# Tubulin--tyrosine ligase-like protein 12 (TTLL12), Homo sapiens (entries 1 to 256 of 1027)

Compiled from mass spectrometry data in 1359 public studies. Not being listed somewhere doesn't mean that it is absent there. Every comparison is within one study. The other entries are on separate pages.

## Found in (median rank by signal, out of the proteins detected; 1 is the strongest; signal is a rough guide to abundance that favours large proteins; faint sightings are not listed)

oocytes  rank 85 of 1900 (1 study)
prostate tumor orthograft (Homo sapiens with Mus musculus)  rank 120 of 3000 (1 study)
germinal vesicle oocytes  rank 220 of 6000 (1 study)
2-cell embryo  rank 240 of 6100 (1 study)
GSC456 glioblastoma stem cells  rank 270 of 7000 (1 study)
ME-1 cells  rank 260 of 5800 (1 study)
bone marrow reticulocytes  rank 160 of 1700 (1 study)
jejunal enteroids  rank 340 of 6700 (1 study)
COR-L24 cells  rank 400 of 8500 (1 study)
HMy2.C1R cells  rank 390 of 7700 (1 study)
organotypic epidermis  rank 370 of 6700 (1 study)
LS180 cells  rank 470 of 11000 (1 study)
NUGC cells  rank 220 of 2200 (1 study)
TEX cells  rank 380 of 6800 (1 study)
HCCLM3 cells  rank 370 of 5800 (1 study)
reticulocytes  rank 170 of 1200 (1 study)
LNCaP cells  rank 360 of 5000 (8 studies, middle half 320 to 660)
SKM-1 cells  rank 390 of 6000 (1 study)
SNU-C5 cells (Homo sapiens with Escherichia coli)  rank 500 of 9100 (1 study)
KG-1 cells  rank 410 of 6000 (1 study)
KG-1a cells  rank 420 of 6000 (1 study)
OE33 cells  rank 380 of 4600 (2 studies)
enteroids  rank 450 of 6300 (1 study)
naive pluripotent stem cells  rank 370 of 4300 (1 study)
Kasumi-1 cells  rank 390 of 4500 (3 studies, 330 to 690)
SW480 and SW620 cells  rank 350 of 3700 (1 study)
MEG-01 cells  rank 510 of 7300 (2 studies, 410 to 610)
NB4 cells  rank 420 of 4900 (2 studies)
BxPC-3 cells  rank 350 of 3300 (3 studies, 340 to 780)
SNU-C5 cells  rank 540 of 8000 (1 study)
PL-21 cells  rank 460 of 5700 (1 study)
PeTa cells  rank 370 of 3700 (1 study)
PSN1 cells  rank 580 of 8900 (1 study)
WaGa cells (Homo sapiens with Merkel cell polyomavirus)  rank 400 of 4200 (1 study)
SET-2 cells  rank 490 of 5900 (1 study)
intestinal epithelial cell monolayers  rank 470 of 5500 (1 study)
EOL-1 cells  rank 500 of 5900 (1 study)
B-ALL cells  rank 280 of 1800 (1 study)
HEK293T cells (Homo sapiens with Severe acute respiratory syndrome coronavirus 2)  rank 480 of 5200 (1 study)
KM12C cells  rank 540 of 6800 (1 study)
iPS cells  rank 380 of 3400 (5 studies, 350 to 800)
SCC13 cells  rank 440 of 4400 (1 study)
patient-derived tumoroids  rank 540 of 6600 (1 study)
blastocyst  rank 500 of 5800 (1 study)
K029A cells  rank 540 of 6600 (1 study)
HL-60 cells  rank 460 of 4600 (6 studies, 150 to 980)
92-1 cells  rank 370 of 2900 (1 study)
OCI-AML5 cells  rank 520 of 5900 (1 study)
MKL-1 cells (Homo sapiens with Merkel cell polyomavirus)  rank 430 of 3900 (1 study)
epithelial cells  rank 370 of 2900 (1 study)
N/TERT keratinocytes  rank 480 of 4700 (1 study)
RS4;11 cells  rank 540 of 5800 (1 study)
A673 cells  rank 550 of 5900 (2 studies, 490 to 610)
OCI-AML3 cells  rank 480 of 4300 (3 studies, 470 to 990)
RC-K8 cells  rank 650 of 7800 (1 study)
CHP-212 cells  rank 320 of 1900 (1 study)
medulloblastoma  rank 660 of 7700 (2 studies, 550 to 770)
PLB-985 cells  rank 580 of 5900 (1 study)
ML-2 cells  rank 590 of 5800 (1 study)
OCI-AML2 cells  rank 560 of 5200 (2 studies, 520 to 600)
cultured cancer cells  rank 710 of 8300 (1 study)
H4 cells  rank 560 of 5100 (1 study)
OECM-1 cells  rank 640 of 6700 (1 study)
colon organoids  rank 450 of 3300 (3 studies, 340 to 1000)
NT2-D1 cells  rank 540 of 4800 (1 study)
pancreatic cancer cell lines  rank 470 of 3500 (1 study)
HEK293 Flp-In cells  rank 740 of 8400 (1 study)
MEL202 R625G-DEG cells  rank 720 of 7900 (1 study)
Ewing sarcoma xenograft tumors (Homo sapiens with Mus musculus)  rank 610 of 5600 (1 study)
1321N1 cells  rank 850 of 11000 (1 study)
colorectal cancer organoids  rank 650 of 6200 (3 studies, 360 to 660)
lymphoma cell lines  rank 790 of 9100 (1 study)
UPMM2 cells  rank 460 of 3000 (1 study)
SK-N-BE(2) cells (Homo sapiens with Human alphaherpesvirus 3)  rank 630 of 5600 (1 study)
Burkitt lymphoma tumor  rank 590 of 4900 (1 study)
Flp-In 293 cells  rank 750 of 7700 (1 study)
UPMD2 cells  rank 490 of 3200 (1 study)
UT-7 cells  rank 670 of 5900 (1 study)
urothelial tumor cells  rank 530 of 3700 (1 study)
medulloblastoma tumor  rank 800 of 8300 (1 study)
T2 cells  rank 600 of 4700 (1 study)
DLD-1 cells  rank 580 of 4200 (8 studies, middle half 520 to 720)
VCaP cells  rank 710 of 6300 (2 studies, 420 to 1000)
A431/CCKBR cells  rank 530 of 3500 (1 study)
induced pluripotent stem cells  rank 750 of 7000 (20 studies, middle half 570 to 830)
UPMM3 cells  rank 510 of 3200 (1 study)
H441 cells  rank 790 of 7700 (2 studies, 780 to 810)
THP-1 cells (Homo sapiens with Semliki Forest virus)  rank 640 of 4900 (1 study)
NB1 cells  rank 840 of 8300 (2 studies, 700 to 970)
MV4-11 cells  rank 730 of 6300 (6 studies, 440 to 1000)
LS174T cells  rank 640 of 4700 (2 studies, 630 to 640)
H9 embryonic stem cells  rank 630 of 4600 (1 study)
SD-1 cells  rank 700 of 5700 (1 study)
SW620 cells  rank 670 of 5000 (6 studies, 550 to 940)
SK-N-BE(2)-C cells  rank 640 of 4700 (1 study)
HCT116 cells  rank 680 of 5300 (33 studies, middle half 660 to 920)
SW1990 cells  rank 790 of 7000 (1 study)
CD34+ hematopoietic stem/progenitor cells  rank 790 of 7000 (1 study)
KM12SM cells  rank 770 of 6700 (1 study)
SK-N-BE(2) cells  rank 770 of 6600 (2 studies, 540 to 1000)
MDA-MB-468 cells  rank 720 of 5600 (5 studies, 570 to 1600)
mammary xenograft tumor (Homo sapiens with Mus musculus)  rank 870 of 8100 (1 study)
lymphoblastoid cells  rank 580 of 3600 (2 studies, 540 to 620)
GP2d cells  rank 760 of 6200 (1 study)
placenta barrier model  rank 810 of 7000 (1 study)
vertebra bone marrow  rank 720 of 5400 (1 study)
urothelial cells (Homo sapiens with BK polyomavirus)  rank 840 of 7500 (1 study)
CD34+ bone marrow cells  rank 620 of 4100 (1 study)
MOLT-16 cells  rank 560 of 3400 (1 study)
peripheral blood leukocytes  rank 620 of 4100 (1 study)
T-REx-293 cells  rank 820 of 7100 (2 studies, 480 to 1200)
cortical organoids  rank 680 of 4900 (4 studies, 370 to 1400)
low-grade serous ovarian cancer cells  rank 570 of 3400 (1 study)
blood  rank 460 of 2200 (2 studies, 340 to 580)
Hep3B2.1-7 cells  rank 810 of 6600 (1 study)
nasal secretions  rank 380 of 1400 (1 study)
HPAF-II cells  rank 520 of 2700 (3 studies, 500 to 570)
LS1034 cells  rank 900 of 7900 (1 study)
LN-229 cells  rank 540 of 2900 (1 study)
QBI-293 cells  rank 850 of 7000 (1 study)
Flp-In T-REx 293 cells  rank 930 of 8300 (1 study)
Ramos cells  rank 680 of 4500 (5 studies, 580 to 870)
Panc 10.05 cells  rank 750 of 5500 (1 study)
HepAD38 cells  rank 680 of 4400 (1 study)
HEK293 cells  rank 750 of 5400 (53 studies, middle half 630 to 920)
SNU-423 cells  rank 830 of 6600 (1 study)
JeKo-1 cells  rank 760 of 5500 (1 study)
OPM-2 cells  rank 920 of 8100 (1 study)
MFM223 and MDA-MB-231 cells  rank 860 of 6900 (1 study)
OV81.2 cells  rank 880 of 7200 (1 study)
bronchial epithelial cells (Homo sapiens with Severe acute respiratory syndrome-related coronavirus)  rank 760 of 5400 (1 study)
urothelial cells  rank 900 of 7500 (1 study)
iPSC-derived cardiomyocyte differentiation culture  rank 680 of 4400 (1 study)
NALM-6 cells  rank 940 of 8100 (1 study)
AML blasts  rank 790 of 5800 (2 studies, 530 to 1100)
KYSE-270 cells  rank 950 of 8300 (1 study)
HAP1 cells  rank 880 of 7000 (12 studies, middle half 840 to 1100)
BE(2)-C cells  rank 770 of 5400 (2 studies, 680 to 870)
SUM159PT cells  rank 790 of 5600 (5 studies, 690 to 1600)
hESC-derived organoids  rank 890 of 7200 (1 study)
A431 cells  rank 830 of 6200 (4 studies, 580 to 1300)
imBMEP-A cells  rank 630 of 3500 (1 study)
C1R cells  rank 500 of 2200 (1 study)
WPMY-1 cells  rank 590 of 3100 (1 study)
PEER cells  rank 620 of 3400 (1 study)
Caco-2 cells (Homo sapiens with Severe acute respiratory syndrome coronavirus 2)  rank 760 of 5100 (4 studies, 700 to 1400)
leukemic stem/progenitor cells  rank 950 of 7800 (1 study)
bronchial epithelial cells (Homo sapiens with Severe acute respiratory syndrome coronavirus 2)  rank 790 of 5400 (1 study)
mobilized peripheral blood CD34+ cells  rank 980 of 8300 (1 study)
MNT-1 cells  rank 820 of 5800 (2 studies, 430 to 1200)
Huh1 cells  rank 830 of 5900 (2 studies, 560 to 1100)
Huh7 xenograft tumor (Homo sapiens with Mus musculus)  rank 720 of 4400 (1 study)
SIG-M5 cells  rank 830 of 5800 (1 study)
skin organoid epidermis  rank 910 of 7100 (1 study)
CD4+ T cells  rank 950 of 7700 (3 studies, 860 to 2800)
colon cancer cells  rank 850 of 6100 (1 study)
HEK293T cells  rank 770 of 5100 (48 studies, middle half 580 to 970)
Expi293F cells  rank 630 of 3400 (1 study)
stem cell-derived cerebral organoids  rank 810 of 5600 (1 study)
RT-112 cells  rank 550 of 2600 (2 studies, 340 to 760)
trophectoderm-like cells  rank 1000 of 8600 (1 study)
JSQ-3 cells  rank 620 of 3300 (1 study)
MCF7-TR cells  rank 610 of 3100 (1 study)
prostate tumor xenograft  rank 420 of 1500 (1 study)
pluripotent stem cells  rank 830 of 5600 (1 study)
epidermis of skin equivalent  rank 670 of 3700 (1 study)
LUHMES cells  rank 760 of 4700 (2 studies, 710 to 810)
JJN-3 cells  rank 1000 of 8400 (1 study)
urothelial tumoroids  rank 690 of 3800 (1 study)
embryonic stem cells  rank 940 of 7100 (6 studies, 740 to 1600)
MOLM-13 cells  rank 780 of 4800 (4 studies, 500 to 1300)
HPAC cells  rank 550 of 2400 (3 studies, 300 to 770)
CCRF-CEM cells  rank 680 of 3600 (1 study)
AML cells  rank 850 of 5800 (4 studies, 560 to 2100)
SeAx cells  rank 660 of 3500 (1 study)
K562 cells  rank 860 of 5900 (24 studies, middle half 640 to 990)
intestinal organoid monolayers (Homo sapiens with microbial community)  rank 900 of 6300 (1 study)
MIA PaCa-2 cells  rank 820 of 5100 (13 studies, middle half 670 to 1100)
Jurkat cells  rank 860 of 5600 (19 studies, middle half 640 to 1000)
NCI-H2030 cells  rank 870 of 5600 (2 studies, 830 to 900)
differentiated neural progenitor cells  rank 890 of 5900 (1 study)
skin dermal-epidermal junction  rank 350 of 920 (1 study)
iPSC-derived cardiac cells  rank 960 of 6800 (1 study)
293T cells  rank 850 of 5400 (2 studies, 520 to 1200)
internal thoracic artery endothelial cells  rank 640 of 3000 (1 study)
memory T cells  rank 870 of 5500 (1 study)
SCaBER cells  rank 860 of 5400 (1 study)
H1299 cells  rank 1000 of 7300 (3 studies, 710 to 1200)
RKO cells  rank 850 of 5200 (9 studies, middle half 630 to 1300)
ACH-3P cells  rank 600 of 2600 (1 study)
ALL-SIL cells  rank 680 of 3300 (1 study)
SCC61 cells  rank 680 of 3300 (1 study)
MKN cells  rank 560 of 2200 (1 study)
MM.1S cells  rank 890 of 5600 (8 studies, middle half 740 to 1100)
HGEK-16 gingival keratinocytes  rank 660 of 3100 (1 study)
SaOS-2 cells  rank 870 of 5400 (2 studies, 760 to 990)
OCI-Ly1 cells  rank 1100 of 7900 (1 study)
CFPAC-1 cells  rank 560 of 2200 (2 studies, 270 to 850)
SiHa cells (Homo sapiens with Human papillomavirus type 16)  rank 750 of 3900 (1 study)
HPDE cells  rank 600 of 2500 (1 study)
AsPC-1 cells  rank 760 of 4000 (3 studies, 300 to 790)
RPMI-8226 cells  rank 840 of 4900 (3 studies, 360 to 990)
JHOC-5 cells  rank 1000 of 6900 (2 studies, 720 to 1300)
Calu-3 cells (Homo sapiens with Severe acute respiratory syndrome coronavirus 2)  rank 1000 of 7400 (4 studies, 1000 to 1300)
MOLT-4 cells  rank 900 of 5600 (2 studies, 740 to 1100)
LM3 cells  rank 880 of 5300 (1 study)
OMM2.5 cells  rank 700 of 3400 (1 study)
SW480 cells  rank 970 of 6500 (9 studies, middle half 790 to 1100)
SK-MEL-28 cells  rank 1000 of 7000 (2 studies, 540 to 1500)
SUIT-2 cells  rank 580 of 2300 (2 studies, 450 to 710)
LP-1 cells  rank 1100 of 8100 (1 study)
QH cells  rank 720 of 3500 (1 study)
esophageal epithelium  rank 610 of 2500 (1 study)
MCF10A cells  rank 710 of 3400 (11 studies, middle half 610 to 1000)
SW48 cells  rank 710 of 3400 (1 study)
HPB-ALL cells  rank 700 of 3200 (1 study)
cholangiocytes  rank 1100 of 7500 (1 study)
SKOV3-IP1 cells  rank 970 of 6300 (1 study)
limbal epithelial stem cells  rank 790 of 4100 (1 study)
endometrium  rank 780 of 4000 (1 study)
SW1463 cells  rank 1100 of 8600 (1 study)
EGI-1 cells  rank 940 of 5800 (1 study)
prostate cancer organoids  rank 1000 of 7100 (1 study)
HEL92.1.7 cells  rank 960 of 5800 (1 study)
Merkel cell carcinoma xenograft tumor (Homo sapiens with Mus musculus)  rank 1300 of 11000 (1 study)
H1975 cells  rank 690 of 3000 (1 study)
HGEK-16 gingival keratinocytes (Homo sapiens with Aggregatibacter aphrophilus with Aggregatibacter actinomycetemcomitans)  rank 730 of 3300 (1 study)
bronchial epithelial cells  rank 770 of 3700 (3 studies, 670 to 920)
SW1710 cells  rank 640 of 2500 (1 study)
HUVEC-CS cells  rank 970 of 5900 (1 study)
acute myeloid leukemia cells  rank 830 of 4300 (1 study)
intervertebral disc  rank 470 of 1400 (1 study)
SUIT-2.028 cells  rank 530 of 1700 (1 study)
pancreatic tumor epithelium  rank 720 of 3200 (1 study)
cervical squamous cell carcinoma cells  rank 1000 of 6300 (1 study)
lentoid bodies  rank 1200 of 8700 (1 study)
peripheral blood leukemia cells  rank 970 of 5600 (3 studies, 960 to 1000)
RD cells (Homo sapiens with Enterovirus A71)  rank 660 of 2600 (1 study)
HGEK-16 gingival keratinocytes (Homo sapiens with Aggregatibacter actinomycetemcomitans)  rank 740 of 3300 (1 study)
THP-1 cells  rank 860 of 4400 (20 studies, middle half 710 to 1200)
patient-derived glioblastoma cells  rank 830 of 4100 (1 study)
HGEK-16 gingival keratinocytes (Homo sapiens with Aggregatibacter aphrophilus)  rank 750 of 3300 (1 study)
BT-474 cells  rank 1000 of 5800 (4 studies, 720 to 1200)
KARPAS-45 cells  rank 760 of 3400 (1 study)
OE19 cells  rank 750 of 3200 (1 study)
DU145 cells  rank 1000 of 6200 (2 studies, 760 to 1300)
lung adenocarcinoma cells  rank 1100 of 7100 (2 studies, 950 to 1300)
pancreatic cancer cells  rank 1000 of 6300 (3 studies, 590 to 2400)
naive T cells  rank 970 of 5400 (1 study)
HCC827 cells  rank 890 of 4500 (2 studies, 280 to 1500)
ovarian clear cell carcinoma cells  rank 1000 of 6100 (1 study)
T24 cells  rank 880 of 4400 (4 studies, 580 to 1100)
MM6 cells  rank 1000 of 5900 (1 study)
pelvis bone marrow  rank 990 of 5500 (1 study)
NCI-H1975 cells  rank 1000 of 5500 (2 studies, 320 to 1700)
KBM-7 cells  rank 1200 of 7500 (1 study)